Title: Mus musculus Nebulin (Neb)

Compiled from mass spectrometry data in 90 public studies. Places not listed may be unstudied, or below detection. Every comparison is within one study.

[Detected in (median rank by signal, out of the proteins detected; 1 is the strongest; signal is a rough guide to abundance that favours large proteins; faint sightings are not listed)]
- muscle; no. 5 of 2200 (2 studies, 3 to 7)
- triceps brachii muscle; no. 13 of 2000 (1 study)
- skeletal muscle; no. 34 of 2700 (12 studies, middle half 5 to 74)
- skeletal muscle fibers; no. 26 of 1500 (3 studies, 15 to 31)
- plantaris muscle; no. 12 of 300 (1 study)
- quadriceps muscle; no. 42 of 3100 (3 studies, 3 to 110)
- tibialis anterior muscle; no. 44 of 2000 (3 studies, 13 to 50)
- soleus muscle; no. 67 of 3900 (4 studies, 4 to 360)
- rectus femoris muscle; no. 56 of 2700 (1 study)
- back skin; no. 110 of 3600 (1 study)
- tendon; no. 120 of 2300 (1 study)
- forepaw; no. 260 of 3500 (1 study)
- skin; no. 510 of 5400 (2 studies, 330 to 680)
- cardiomyocytes; no. 690 of 5500 (1 study)
- adipose tissue; no. 810 of 6500 (1 study)
- pelvis; no. 1000 of 6100 (1 study)
- calvaria; no. 880 of 4600 (1 study)
- stomach; no. 1200 of 7700 (2 studies, 780 to 1600)
- forearm bone; no. 1200 of 6400 (1 study)
- bone marrow neutrophils; no. 960 of 3400 (1 study)
- large intestine; no. 1500 of 7300 (1 study)
- nucleus pulposus; no. 1300 of 4300 (1 study)
- brown adipose tissue; no. 1100 of 3000 (4 studies, 540 to 2600)
- bone marrow; no. 1300 of 4400 (4 studies, 360 to 3500)
- heart; no. 1200 of 3400 (11 studies, middle half 890 to 1500)
- subcutaneous white adipose tissue; no. 1600 of 6100 (1 study)
- lung; no. 2100 of 7900 (5 studies, 640 to 5200)
- lineage-negative bone marrow cells; no. 1600 of 4000 (1 study)
- heart infarct border zone; no. 1400 of 2900 (1 study)
- gonadal adipose tissue; no. 2100 of 6400 (1 study)
- cerebral cortex; no. 2000 of 5000 (3 studies, 860 to 2100)
- brain; no. 2600 of 6600 (9 studies, middle half 1500 to 3400)
- primary myoblasts; no. 2300 of 5000 (2 studies, 1100 to 3500)
- kidney glomerulus; no. 3200 of 8800 (1 study)
- hippocampus; no. 2700 of 6000 (4 studies, 1300 to 5300)
- cerebellum; no. 3100 of 6900 (1 study)
- dentate gyrus; no. 2700 of 4700 (1 study)
- femur; no. 3400 of 6200 (1 study)
- brain endothelial cells; no. 2900 of 4300 (1 study)
- liver sinusoidal endothelial cells; no. 3800 of 6500 (1 study)
- bone marrow inflammatory monocytes; no. 4000 of 6700 (1 study)
- T cells; no. 4000 of 6100 (1 study)
- thoracic aorta; no. 4600 of 7900 (1 study)
- IMG microglial cells; no. 4700 of 8100 (1 study)
- cortical neurons; no. 5100 of 8600 (1 study)
- kidney tubules; no. 4500 of 6600 (1 study)
- hippocampal neurons; no. 5200 of 8000 (1 study)
- testis; no. 5800 of 8600 (1 study)

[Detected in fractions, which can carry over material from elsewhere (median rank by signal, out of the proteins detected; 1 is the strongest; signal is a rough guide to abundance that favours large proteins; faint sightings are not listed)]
- skeletal muscle, integral membranes; no. 4 of 1100 (1 study)
- skeletal muscle, insoluble fraction; no. 22 of 1800 (1 study)
- gastrocnemius muscle, soluble fraction; no. 71 of 4300 (1 study)
- skeletal muscle, soluble fraction; no. 240 of 3100 (1 study)
- inferior colliculus, synaptosome-enriched P2 fraction; no. 1400 of 4700 (1 study)
- heart left ventricle, soluble fraction; no. 1600 of 5500 (1 study)
- lung, nuclear extract; no. 2000 of 7400 (1 study)

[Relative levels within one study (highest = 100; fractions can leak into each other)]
- skeletal muscle 100, heart 5, liver 3, kidney 3, down to bone marrow 1

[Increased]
- brain of C57BL/6J mice; 4 weeks vs 1 week of age: 2.8x (n=9)
- primary myoblasts isolated from mouse gastrocnemius muscle and expanded in culture; ERK inhibitor (24 h) vs DMSO: 11x (n=3)

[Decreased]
- NP-40 soluble fraction of left ventricles of 14-17 week old mice; Rbm20 R636Q knock-in vs wild type: 1.4x (n=6)

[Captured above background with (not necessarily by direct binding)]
- pull-downs with recombinant human FLNc domains from lysates of differentiated mouse C2 myotubes; FLNc d18-21 pull-down vs FLNc d1-3 pull-down: 6x (n=5)
- biotinylated proteins captured from hippocampal CA1 pyramidal neurons of mice; PSD95 intrabody-TurboID vs control TurboID, wild-type mice, 1 month: 2.6x (n=4)
- biotinylated proteins captured from hippocampal CA1 pyramidal neurons of mice; PSD95 intrabody-TurboID vs control TurboID, AppNL-G-F mice, 1 month: 2.6x (n=4)
- biotinylated proteins captured from hippocampal CA1 pyramidal neurons of mice; PSD95 intrabody-TurboID vs control TurboID, AppNL-G-F mice, 6 months: 2.7x (n=4)
- biotinylated proteins captured from hippocampal CA1 pyramidal neurons of mice; PSD95 intrabody-TurboID vs control TurboID: 2.7x (n=4)

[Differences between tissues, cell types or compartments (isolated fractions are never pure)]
- Mus musculus nuclear extract; kidney vs liver, ZT7: 2.6x lower (n=3)

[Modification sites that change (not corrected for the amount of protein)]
- S219 phosphorylation (A0A571BF58): muscle bundles of mice; compound 258 (2 h) vs vehicle (2 h): 4x lower (n=5)
- S40 phosphorylation (A0A571BF58): muscle bundles of mice; compound 258 (30 min) vs vehicle (30 min): 1.9x higher (n=5)
- T39 phosphorylation (A0A571BF58): muscle bundles of mice; compound 258 (2 h) vs vehicle (2 h): 4.8x higher (n=5)
- T7317 phosphorylation (A0A571BF58): muscle bundles of mice; compound 258 (30 min) vs vehicle (30 min): 3.5x higher (n=5)
- Y42 phosphorylation (A0A571BF58): muscle bundles of mice; compound 258 (30 min) vs vehicle (30 min): 7.1x higher (n=5)